== sixA Phosphohistidine phosphatase SixA in Escherichia coli ==

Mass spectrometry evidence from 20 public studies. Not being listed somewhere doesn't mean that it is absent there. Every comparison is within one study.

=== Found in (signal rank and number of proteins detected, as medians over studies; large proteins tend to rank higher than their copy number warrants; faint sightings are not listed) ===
- biofilm [rank 980 of 2400 (1 study)]
- cultured cells [rank 1200 of 2000 (16 studies, middle half 860 to 1300)]
- cultured cells (Escherichia coli with Escherichia phage hildybeyeler) [rank 1600 of 2400 (1 study)]
- cultured cells (Escherichia coli with Escherichia virus T7) [rank 1800 of 2700 (1 study)]

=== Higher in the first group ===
- Escherichia coli BW25113 total proteome; combined ettA, uup, yheS and ybiT deletion vs wild type: 1.5x (n=2)
- Escherichia coli K-12 MG1655 cells grown in MOPS glucose minimal medium; aerobic vs anaerobic growth, wild type: 3x (n=3)
- Escherichia coli BW25113 cells grown in Mueller Hinton broth, exponential phase; tolC ybjP double deletion vs wild type, exponential phase: 1.9x (n=3)

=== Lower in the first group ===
- Escherichia coli ATCC 25922 grown to early stationary phase in Mueller-Hinton broth; nitroxoline-resistant mutant M1 vs wild type: 2.6x (n=4)
- Escherichia coli ATCC 25922 cells grown in LB to early stationary phase; corramycin (0.125x MIC) vs DMSO: 1.7x (n=4)